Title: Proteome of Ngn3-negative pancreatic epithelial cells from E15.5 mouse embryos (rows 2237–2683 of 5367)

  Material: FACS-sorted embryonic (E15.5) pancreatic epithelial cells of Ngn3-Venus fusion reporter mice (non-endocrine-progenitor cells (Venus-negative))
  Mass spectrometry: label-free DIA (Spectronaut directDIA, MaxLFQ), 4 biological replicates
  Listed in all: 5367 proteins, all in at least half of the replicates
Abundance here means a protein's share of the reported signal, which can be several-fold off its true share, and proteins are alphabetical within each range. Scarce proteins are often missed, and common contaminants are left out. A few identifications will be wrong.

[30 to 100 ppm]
  Abcf2, ATP-binding cassette sub-family F member 2
  Abhd12, Lysophosphatidylserine lipase ABHD12
  Acot7, Cytosolic acyl coenzyme A thioester hydrolase
  Actbl2, Beta-actin-like protein 2
  Adnp, Activity-dependent neuroprotector homeobox protein
  Ado, 2-aminoethanethiol dioxygenase
  Adpgk, ADP-dependent glucokinase
  Adrm1, Proteasomal ubiquitin receptor ADRM1
  Aff3, AF4/FMR2 family member 3
  Afg3l1, Mitochondrial inner membrane m-AAA protease component AFG3L1
  Agpat3, 1-acyl-sn-glycerol-3-phosphate acyltransferase gamma
  Ahsa2, Activator of 90 kDa heat shock protein ATPase homolog 2
  Akap13, A-kinase anchor protein 13
  Akt1s1, Proline-rich AKT1 substrate 1
  Alb, Albumin
  Alg2, Alpha-1,3/1,6-mannosyltransferase ALG2
  Amfr, E3 ubiquitin-protein ligase AMFR
  Amt, Aminomethyltransferase, mitochondrial
  Ankhd1, ANK_REP_REGION domain-containing protein
  Anxa3, Annexin A3
  Ap1m1, AP-1 complex subunit mu-1
  Apool, MICOS complex subunit Mic27
  Appl2, DCC-interacting protein 13-beta
  Arfgap1, ADP-ribosylation factor GTPase-activating protein 1
  Arfgef1, Brefeldin A-inhibited guanine nucleotide-exchange protein 1
  Arfip2, Arfaptin-2
  Arih1, E3 ubiquitin-protein ligase ARIH1
  Arl2bp, ADP-ribosylation factor-like protein 2-binding protein
  Arl6ip5, PRA1 family protein 3
  Arl8b, ADP-ribosylation factor-like protein 8B
  Arsb, Arylsulfatase B
  As3mt, Arsenite methyltransferase
  Aspscr1, Tether containing UBX domain for GLUT4
  Atp6v1f, V-type proton ATPase subunit F
  Auh, Methylglutaconyl-CoA hydratase, mitochondrial
  Bak1, Bcl-2 homologous antagonist/killer
  Bcap31, B-cell receptor-associated protein 31
  Bcl7c, B-cell CLL/lymphoma 7 protein family member C
  Bles03, UPF0696 protein C11orf68 homolog
  Bnip1, Vesicle transport protein SEC20
  Bod1l, Biorientation of chromosomes in cell division protein 1-like 1
  Bri3bp, BRI3-binding protein
  Camk1, Calcium/calmodulin-dependent protein kinase type 1
  Cand2, Cullin-associated NEDD8-dissociated protein 2
  Casp2, Caspase-2
  Casp6, Caspase-6
  Cbfa2t2, Protein CBFA2T2
  Cbr4, 3-oxoacyl-[acyl-carrier-protein] reductase
  Ccdc102a, Coiled-coil domain-containing protein 102A
  Ccdc12, Coiled-coil domain-containing protein 12
  Ccdc124, Coiled-coil domain-containing protein 124
  Ccdc43, Coiled-coil domain-containing protein 43
  Ccnd3, G1/S-specific cyclin-D3
  Cdc42ep1, Cdc42 effector protein 1
  Cdc73, Parafibromin
  Cdh1, Cadherin-1
  Cdk2, Cyclin-dependent kinase 2
  Cdk2ap1/Cdk2ap2, Cyclin-dependent kinase 2-associated protein 1
  Cdk5, Cyclin-dependent kinase 5
  Celf3, CUGBP Elav-like family member 3
  Cenpv, Centromere protein V
  Cert1, Ceramide transfer protein
  Cggbp1, CGG triplet repeat-binding protein 1
  Chmp1b1, Charged multivesicular body protein 1B1
  Chordc1, Cysteine and histidine-rich domain-containing protein 1
  Cldn6, Claudin-6
  Clic6, Chloride intracellular channel protein 6
  Clptm1, Putative lipid scramblase CLPTM1
  Cmc2, COX assembly mitochondrial protein 2 homolog
  Cmss1, Protein CMSS1
  Cnot10, CCR4-NOT transcription complex subunit 10
  Cnot7, CCR4-NOT transcription complex subunit 7
  Col3a1, Collagen alpha-1(III) chain
  Commd2, COMM domain-containing protein 2
  Cript, Cysteine-rich PDZ-binding protein
  Cryzl1, Quinone oxidoreductase-like protein 1
  Csk, Tyrosine-protein kinase CSK
  Ctcf, Transcriptional repressor CTCF
  Ctsl, Procathepsin L
  Cuta, Protein CutA
  Cyb5r1, NADH-cytochrome b5 reductase 1
  Cyth2, Cytohesin-2
  Dag1, Dystroglycan 1
  Dcaf7, DDB1- and CUL4-associated factor 7
  Dcun1d1, DCN1-like protein 1
  Ddx41, Probable ATP-dependent RNA helicase DDX41
  Ddx50, ATP-dependent RNA helicase DDX50
  Deptor, DEP domain-containing mTOR-interacting protein
  Dnaja3, DnaJ homolog subfamily A member 3, mitochondrial
  Dnajc13, J domain-containing protein
  Dpf2, Zinc finger protein ubi-d4
  Dpm3, Dolichol-phosphate mannosyltransferase subunit 3
  Dpysl5, Dihydropyrimidinase-related protein 5
  Drap1, Dr1-associated corepressor
  Dtd1, D-aminoacyl-tRNA deacylase 1
  Echdc2, Enoyl-CoA hydratase domain-containing protein 2, mitochondrial
  Ecpas, Proteasome adapter and scaffold protein ECM29
  Edc3, Enhancer of mRNA-decapping protein 3
  Ehmt1, Histone-lysine N-methyltransferase EHMT1
  Ehmt2, Histone-lysine N-methyltransferase EHMT2
  Eif1ax, Eukaryotic translation initiation factor 1A, X-chromosomal
  Eif2b5, Translation initiation factor eIF2B subunit epsilon
  Emc7, Endoplasmic reticulum membrane protein complex subunit 7
  Enoph1, Enolase-phosphatase E1
  Epb41, Protein 4.1
  Erbin, Erbin
  Ercc6l, DNA excision repair protein ERCC-6-like
  Erlec1, Endoplasmic reticulum lectin 1
  Esf1, ESF1 homolog
  Ethe1, Persulfide dioxygenase ETHE1, mitochondrial
  Etv6, Transcription factor ETV6
  Exosc8, Exosome complex component RRP43
  Fam136a, Protein FAM136A
  Fam20b, Glycosaminoglycan xylosylkinase
  Fanci, Fanconi anemia group I protein homolog
  Farp1, FERM, ARHGEF and pleckstrin domain-containing protein 1
  Fbln1, Fibulin-1
  Fbxw8, F-box/WD repeat-containing protein 8
  Fdx1, Adrenodoxin, mitochondrial
  Fkbp1a, Peptidyl-prolyl cis-trans isomerase FKBP1A
  Fkbp8, Peptidyl-prolyl cis-trans isomerase FKBP8
  Fmr1, Fragile X messenger ribonucleoprotein 1
  Fndc3a, Fibronectin type-III domain-containing protein 3A
  Fth1, Ferritin heavy chain
  Ftsj3, pre-rRNA 2'-O-ribose RNA methyltransferase FTSJ3
  Fundc2, FUN14 domain-containing protein 2
  Gabarapl2, Gamma-aminobutyric acid receptor-associated protein-like 2
  Gbe1, 1,4-alpha-glucan-branching enzyme
  Gbf1, Golgi-specific brefeldin A-resistance guanine nucleotide exchange factor 1
  Gca, Grancalcin
  Gemin5, Gem-associated protein 5
  Gfer, FAD-linked sulfhydryl oxidase ALR
  Gga3, ADP-ribosylation factor-binding protein GGA3
  Ggact, Gamma-glutamylaminecyclotransferase
  Gins3, DNA replication complex GINS protein PSF3
  Git2, Isoform of Q9JLQ2, ARF GTPase-activating protein GIT2
  Gla, Alpha-galactosidase A
  Glipr2, Golgi-associated plant pathogenesis-related protein 1
  Gmppa, Mannose-1-phosphate guanylyltransferase regulatory subunit alpha
  Gna13, Isoform of P27601, Guanine nucleotide-binding protein subunit alpha-13
  Gnpda1, Glucosamine-6-phosphate deaminase 1
  Gnpnat1, Glucosamine 6-phosphate N-acetyltransferase
  Golm2, Protein GOLM2
  Gosr1, Golgi SNAP receptor complex member 1
  Gpaa1, GPI-anchor transamidase component GPAA1
  Grn, Progranulin
  Grwd1, Glutamate-rich WD repeat-containing protein 1
  Gss, Glutathione synthetase
  Gstt2, Glutathione S-transferase theta-2
  Gtf2e1, General transcription factor IIE subunit 1
  Gtf2f2, General transcription factor IIF subunit 2
  Gtf3c2, General transcription factor 3C polypeptide 2
  Gtf3c4, General transcription factor 3C polypeptide 4
  Gtpbp1, GTP-binding protein 1
  Gtpbp4, GTP-binding protein 4
  H2-D1, H-2 class I histocompatibility antigen, D-B alpha chain
  Hacd3, Very-long-chain (3R)-3-hydroxyacyl-CoA dehydratase 3
  Hddc2, 5'-deoxynucleotidase HDDC2
  Heatr1, HEAT repeat-containing protein 1
  Heatr3, HEAT repeat-containing protein 3
  Hectd1, Isoform of Q69ZR2, HECT-type E3 ubiquitin transferase
  Hikeshi, Protein Hikeshi
  Hkdc1, Hexokinase HKDC1
  Hmbs, Porphobilinogen deaminase
  Hmgcl, Hydroxymethylglutaryl-CoA lyase, mitochondrial
  Hspa1b/Hspa1a, Heat shock 70 kDa protein 1B
  Hspb1, Heat shock protein beta-1
  Htatsf1, 17S U2 SnRNP complex component HTATSF1
  Hypk, Huntingtin-interacting protein K
  Ilkap, Integrin-linked kinase-associated serine/threonine phosphatase 2C
  Impa2, Inositol monophosphatase 2
  Impdh1, Inosine-5'-monophosphate dehydrogenase 1
  Ints3, Integrator complex subunit 3
  Ints4, Integrator complex subunit 4
  Ints5, Integrator complex subunit 5
  Irf2bp1, Interferon regulatory factor 2-binding protein 1
  Irgq, Immunity-related GTPase family Q protein
  Jmjd6, Bifunctional arginine demethylase and lysyl-hydroxylase JMJD6
  Kgd4, Alpha-ketoglutarate dehydrogenase component 4
  Kif2a, Kinesin-like protein KIF2A
  Klhl22, Kelch-like protein 22
  Kyat3, Kynurenine--oxoglutarate transaminase 3
  Lage3, EKC/KEOPS complex subunit Lage3
  Lancl2, LanC-like protein 2
  Larp4b, La-related protein 4B
  Lgals2, Galectin-2
  Lgals3bp, Galectin-3-binding protein
  Lgmn, Legumain
  Lig3, Isoform of P97386, DNA ligase
  Lims1, LIM and senescent cell antigen-like-containing domain protein 1
  Lnpep, Leucyl-cystinyl aminopeptidase
  Lrba, Isoform of Q9ESE1, Lipopolysaccharide-responsive and beige-like anchor protein
  Macrod1, ADP-ribose glycohydrolase MACROD1
  Mak16, Protein MAK16 homolog
  Man2b1, Lysosomal alpha-mannosidase
  Man2b2, Epididymis-specific alpha-mannosidase
  Map1b, Microtubule-associated protein 1B
  Map1s, Microtubule-associated protein 1S
  Mbnl3, Muscleblind-like protein 3
  Mecr, Enoyl-[acyl-carrier-protein] reductase, mitochondrial
  Med17, Mediator of RNA polymerase II transcription subunit 17
  Mfap1a/Mfap1b, Microfibrillar-associated protein 1A
  MGI:1916801, Uncharacterized protein C1orf198 homolog
  MGI:2140466, Uncharacterized protein C1orf50 homolog
  Mia3, Transport and Golgi organization protein 1 homolog
  Mien1, Migration and invasion enhancer 1
  Mknk1, MAP kinase-interacting serine/threonine-protein kinase 1
  Mkrn2, E3 ubiquitin-protein ligase makorin-2
  Mms19, MMS19 nucleotide excision repair protein homolog
  Mnat1, CDK-activating kinase assembly factor MAT1
  Morf4l2, Mortality factor 4-like protein 2
  Mospd2, Motile sperm domain-containing protein 2
  Mpp1, 55 kDa erythrocyte membrane protein
  Mrpl10, Large ribosomal subunit protein uL10m
  Mrpl21, Large ribosomal subunit protein bL21m
  Mrpl28, Large ribosomal subunit protein bL28m
  Mrpl3, Large ribosomal subunit protein uL3m
  Mrpl32, Large ribosomal subunit protein bL32m
  Mrpl38, Large ribosomal subunit protein mL38
  Mrpl41, Large ribosomal subunit protein mL41
  Mrpl43, Large ribosomal subunit protein mL43
  Mrpl44, Large ribosomal subunit protein mL44
  Mrpl47, Large ribosomal subunit protein uL29m
  Mrps10, Small ribosomal subunit protein uS10m
  Mrps17, Small ribosomal subunit protein uS17m
  Mrps6, Small ribosomal subunit protein bS6m
  Msn, Moesin
  Mta3, Isoform of Q924K8, Metastasis-associated protein MTA3
  Mtch1, Mitochondrial carrier homolog 1
  Mtnd1, NADH-ubiquinone oxidoreductase chain 1
  Mvd, Diphosphomevalonate decarboxylase
  Myh14, Myosin-14
  Myo18a, Unconventional myosin-XVIIIa
  Naa25, N-alpha-acetyltransferase 25, NatB auxiliary subunit
  Nabp2, SOSS complex subunit B1
  Nampt, Nicotinamide phosphoribosyltransferase
  Napg, Gamma-soluble NSF attachment protein
  Ncam1, Neural cell adhesion molecule 1
  Ncbp2, Nuclear cap-binding protein subunit 2
  Nckap1, Nck-associated protein 1
  Ncor2, Nuclear receptor corepressor 2
  Ndrg2, Protein NDRG2
  Ndufa3, NADH dehydrogenase [ubiquinone] 1 alpha subcomplex subunit 3
  Ndufa5, NADH dehydrogenase [ubiquinone] 1 alpha subcomplex subunit 5
  Ndufaf7, Protein arginine methyltransferase NDUFAF7, mitochondrial
  Ndufs4, NADH dehydrogenase [ubiquinone] iron-sulfur protein 4, mitochondrial
  Nectin2, Nectin-2
  Nek6, Serine/threonine-protein kinase Nek6
  Nes, Nestin
  Nfib, Nuclear factor 1 B-type
  Nip7, 60S ribosome subunit biogenesis protein NIP7 homolog
  Nisch, Nischarin
  Nktr, NK-tumor recognition protein
  Nkx6-1, Homeobox protein Nkx-6.1
  Noc2l, Isoform of Q9WV70, Nucleolar complex protein 2 homolog
  Noc4l, Nucleolar complex protein 4 homolog
  Nr2f6, Nuclear receptor subfamily 2 group F member 6
  Nrbp1, Nuclear receptor-binding protein
  Nsdhl, Sterol-4-alpha-carboxylate 3-dehydrogenase, decarboxylating
  Ntmt1, N-terminal Xaa-Pro-Lys N-methyltransferase 1
  Nudt10/Nudt11, Diphosphoinositol polyphosphate phosphohydrolase 3-alpha
  Nudt2, Bis(5'-nucleosyl)-tetraphosphatase [asymmetrical]
  Nudt5, ADP-sugar pyrophosphatase
  Nufip2, FMR1-interacting protein NUFIP2
  Nup35, Nucleoporin NUP35
  Nup37, Nucleoporin Nup37
  Nup54, Nuclear pore complex protein Nup54
  Nup88, Nuclear pore complex protein Nup88
  Nxf1, Nuclear RNA export factor 1
  Opa1, Dynamin-like GTPase OPA1, mitochondrial
  Otud4, OTU domain-containing protein 4
  Ovca2, Esterase OVCA2
  Pakap, PALM2-AKAP2 fusion protein
  Pam16, Mitochondrial import inner membrane translocase subunit TIM16
  Parn, Poly(A)-specific ribonuclease PARN
  Parp2, Poly [ADP-ribose] polymerase 2
  Pbx2, Pre-B-cell leukemia transcription factor 2
  Pccb, Propionyl-CoA carboxylase beta chain, mitochondrial
  Pcyt1a, Choline-phosphate cytidylyltransferase A
  Pcyt2, Ethanolamine-phosphate cytidylyltransferase
  Pdcl3, Phosducin-like protein 3
  Pdk3, [Pyruvate dehydrogenase (acetyl-transferring)] kinase isozyme 3, mitochondrial
  Pds5a, Sister chromatid cohesion protein PDS5 homolog A
  Pdxk, Pyridoxal kinase
  Pdxp, Chronophin
  Pelo, Protein pelota homolog
  Pex19, Peroxisomal biogenesis factor 19
  Phactr4, Phosphatase and actin regulator 4
  Pigt, GPI-anchor transamidase component PIGT
  Pip4p2, Type 2 phosphatidylinositol 4,5-bisphosphate 4-phosphatase
  Pkn2, Serine/threonine-protein kinase N2
  Pls3, Plastin-3
  Pml, Protein PML
  Pno1, RNA-binding protein PNO1
  Poglut3, Protein O-glucosyltransferase 3
  Polr1g, DNA-directed RNA polymerase I subunit RPA34
  Polr2e, DNA-directed RNA polymerases I, II, and III subunit RPABC1
  Polr2i, DNA-directed RNA polymerase II subunit RPB9
  Polr2j, DNA-directed RNA polymerase II subunit RPB11
  Pon2, Serum paraoxonase/arylesterase 2
  Ppcs, Phosphopantothenate--cysteine ligase
  Ppp1r12a, Protein phosphatase 1 regulatory subunit 12A
  Ppp1r13b, Apoptosis-stimulating of p53 protein 1
  Ppp1r14b, Protein phosphatase 1 regulatory subunit 14B
  Ppp2r5c, Serine/threonine-protein phosphatase 2A 56 kDa regulatory subunit gamma isoform
  Ppp3ca, Protein phosphatase 3 catalytic subunit alpha
  Ppp6c, Serine/threonine-protein phosphatase 6 catalytic subunit
  Ppwd1, Peptidylprolyl isomerase domain and WD repeat-containing protein 1
  Prim2, DNA primase large subunit
  Prkci, Protein kinase C iota type
  Prmt3, Protein arginine N-methyltransferase 3
  Prorsd1, Prolyl-tRNA synthetase associated domain-containing protein 1
  Prrc2a, Protein PRRC2A
  Psme3ip1, PSME3-interacting protein
  Ptbp3, Polypyrimidine tract-binding protein 3
  Ptges2, Prostaglandin E synthase 2
  Ptpn23, Tyrosine-protein phosphatase non-receptor type 23
  Pygb, Glycogen phosphorylase, brain form
  QNG1, Queuosine 5'-phosphate N-glycosylase/hydrolase
  Rab21, Ras-related protein Rab-21
  Rab22a, Ras-related protein Rab-22A
  Rab4b, Isoform of Q91ZR1, Ras-related protein Rab-4B
  Rab9a, Ras-related protein Rab-9A
  Rad21, Double-strand-break repair protein rad21 homolog
  Rai14, Ankycorbin
  Rap1gap2, Rap1 GTPase-activating protein 2
  Rap1gds1, Rap1 GTPase-GDP dissociation stimulator 1
  Rbm12, RNA-binding protein 12
  Rcor3, Isoform of Q6PGA0, REST corepressor 3
  Rdh11, Retinol dehydrogenase 11
  Reck, Reversion-inducing cysteine-rich protein with Kazal motifs
  Rela, Transcription factor p65
  Rer1, Protein RER1
  Rfk, Riboflavin kinase
  Rhot1, Mitochondrial Rho GTPase 1
  Rilpl1, RILP-like protein 1
  Rimoc1, RAB7A-interacting MON1-CCZ1 complex subunit 1
  Riox2, Ribosomal oxygenase 2
  Rnaseh2b, Ribonuclease H2 subunit B
  Rnf2, E3 ubiquitin-protein ligase RING2
  Rnf20, E3 ubiquitin-protein ligase BRE1A
  Rnf25, E3 ubiquitin-protein ligase RNF25
  Rpe, Ribulose-phosphate 3-epimerase
  Rps6ka1, Ribosomal protein S6 kinase alpha-1
  Rras2, Ras-related protein R-Ras2
  Rufy3, Protein RUFY3
  Rwdd1, RWD domain-containing protein 1
  S100a9, Protein S100-A9
  Saal1, Protein SAAL1
  Samhd1, Deoxynucleoside triphosphate triphosphohydrolase SAMHD1
  Sap130, Histone deacetylase complex subunit SAP130
  Sap30, Histone deacetylase complex subunit SAP30
  Sars2, Serine--tRNA ligase, mitochondrial
  Scamp3, Secretory carrier-associated membrane protein 3
  Scyl1, N-terminal kinase-like protein
  Seh1l, Nucleoporin SEH1
  Sgpp1, Sphingosine-1-phosphate phosphatase 1
  Sigmar1, Sigma non-opioid intracellular receptor 1
  Slc44a2, Choline transporter-like protein 2
  Slfn9, Schlafen family member 9
  Smarcd1, SWI/SNF-related matrix-associated actin-dependent regulator of chromatin subfamily D member 1
  Smim11, Small integral membrane protein 11
  Snrnp27, U4/U6.U5 small nuclear ribonucleoprotein 27 kDa protein
  Sntb1, Beta-1-syntrophin
  Snx27, Sorting nexin-27
  Sorbs2, Sorbin and SH3 domain-containing protein 2
  Sp1, Transcription factor Sp1
  Spag9, C-Jun-amino-terminal kinase-interacting protein 4
  Sparc, SPARC
  Spryd4, SPRY domain-containing protein 4
  Sra1, Steroid receptor RNA activator 1
  Srgap2, SLIT-ROBO Rho GTPase-activating protein 2
  Srpk1, SRSF protein kinase 1
  Stag1, Cohesin subunit SA-1
  Stag2, Cohesin subunit SA-2
  Stau1, Double-stranded RNA-binding protein Staufen homolog 1
  Stk4, Serine/threonine-protein kinase 4
  Stn1, CST complex subunit STN1
  Strn3, Striatin-3
  Strn4, Striatin-4
  Stx8, Syntaxin-8
  Sumf2, Inactive C-alpha-formylglycine-generating enzyme 2
  Sun2, SUN domain-containing protein 2
  Syf2, Pre-mRNA-splicing factor SYF2
  Synj2bp, Synaptojanin-2-binding protein
  Tab1, TGF-beta-activated kinase 1 and MAP3K7-binding protein 1
  Taok3, Serine/threonine-protein kinase TAO3
  Tarbp2, RISC-loading complex subunit TARBP2
  Tbl1x, F-box-like/WD repeat-containing protein TBL1X
  Thoc5, THO complex subunit 5 homolog
  Thumpd3, tRNA (guanine(6)-N(2))-methyltransferase THUMP3
  Thyn1, Thymocyte nuclear protein 1
  Timm10, Mitochondrial import inner membrane translocase subunit Tim10
  Tipin, TIMELESS-interacting protein
  Tle5, TLE family member 5
  Tmbim6, Bax inhibitor 1
  Tmed3, Transmembrane emp24 domain-containing protein 3
  Tmem11, Transmembrane protein 11, mitochondrial
  Tmem126a, Transmembrane protein 126A
  Tmem33, Transmembrane protein 33
  Tox3, TOX high mobility group box family member 3
  Tprkb, EKC/KEOPS complex subunit Tprkb
  Trappc4, Trafficking protein particle complex subunit 4
  TREMBL:Q1RMK2, (Bos taurus) IGHM protein
  Trim33, E3 ubiquitin-protein ligase TRIM33
  Tsc22d2, TSC22 domain family protein 2
  Tsen34, tRNA-splicing endonuclease subunit Sen34
  Tsfm, Elongation factor Ts, mitochondrial
  Tsg101, Tumor susceptibility gene 101 protein
  Tubb6, Tubulin beta-6 chain
  Twf2, Twinfilin-2
  Ube2g1, Ubiquitin-conjugating enzyme E2 G1
  Ube2q2, Ubiquitin-conjugating enzyme E2 Q2
  Ube2r2, Ubiquitin-conjugating enzyme E2 R2
  Ubl4a, Ubiquitin-like protein 4A
  Ubp1, Upstream-binding protein 1
  Ubr7, Putative E3 ubiquitin-protein ligase UBR7
  Uck2, Uridine-cytidine kinase 2
  Ufl1, E3 UFM1-protein ligase 1
  Utp14a, U3 small nucleolar RNA-associated protein 14 homolog A
  Vezf1, Vascular endothelial zinc finger 1
  Vps28, Vacuolar protein sorting-associated protein 28 homolog
  Vta1, Vacuolar protein sorting-associated protein VTA1 homolog
  Vtn, Vitronectin
  Wbp11, WW domain-binding protein 11
  Wdr12, Ribosome biogenesis protein WDR12
  Wdr26, Isoform of Q8C6G8, WD repeat-containing protein 26
  Wdr36, Isoform of Q3TAQ9, WD_REPEATS_REGION domain-containing protein
  Wdr55, WD repeat-containing protein 55
  Wdtc1, WD and tetratricopeptide repeats protein 1
  Wiz, Isoform of O88286, Protein Wiz
  Wls, Protein wntless homolog
  Wtap, Pre-mRNA-splicing regulator WTAP
  Xab2, Pre-mRNA-splicing factor SYF1
  Xpot, Isoform of Q9CRT8, Exportin-T
  Xrcc4, DNA repair protein XRCC4
  Yes1, Tyrosine-protein kinase Yes
  Ythdf2, YTH domain-containing family protein 2
  Zbtb8os, Protein archease
  Zcchc3, Zinc finger CCHC domain-containing protein 3
  Zfand1, AN1-type zinc finger protein 1
  Zfp638, Isoform of Q61464, Zinc finger protein 638
  Zfr, Zinc finger RNA-binding protein
  Zkscan1, Zinc finger protein with KRAB and SCAN domains 1
  Zmat2, Zinc finger matrin-type protein 2
  Zmpste24, CAAX prenyl protease 1 homolog
  Zpr1, Zinc finger protein ZPR1